**CLIC2 (Chloride intracellular channel protein) in Sus scrofa**

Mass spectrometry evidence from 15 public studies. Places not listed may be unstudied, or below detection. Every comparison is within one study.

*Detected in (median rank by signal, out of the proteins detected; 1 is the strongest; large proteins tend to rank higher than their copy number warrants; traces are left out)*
distal colon  no. 310 of 3200 (1 study)
stomach fundus  no. 330 of 2400 (1 study)
stomach pylorus  no. 450 of 3000 (1 study)
proximal colon  no. 660 of 3500 (1 study)
lung  no. 670 of 2800 (2 studies, 300 to 1000)
glomerulus  no. 520 of 1400 (1 study)
lung lower lobe  no. 1000 of 3200 (1 study)
lung  no. 1200 of 4200 (2 studies, 870 to 1600)
lung upper lobe  no. 1100 of 2900 (1 study)
peripheral blood mononuclear cells  no. 1200 of 2800 (1 study)
right ventricle  no. 1900 of 5000 (1 study)
skeletal muscle  no. 1500 of 3000 (1 study)
right atrium  no. 2000 of 5200 (1 study)
left ventricle  no. 2000 of 5000 (1 study)
left atrium  no. 2100 of 5200 (1 study)
heart left ventricle  no. 1900 of 3500 (1 study)
longissimus dorsi muscle  no. 2500 of 5100 (1 study)
endometrium  no. 2500 of 5100 (1 study)
pancreas  no. 3100 of 6900 (1 study)

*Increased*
backfat of Ningxiang barrow pigs | 240 days vs 60 days of age | 1.3× (n=3)
backfat of Ningxiang barrow pigs | 360 days vs 60 days of age | 1.5× (n=3)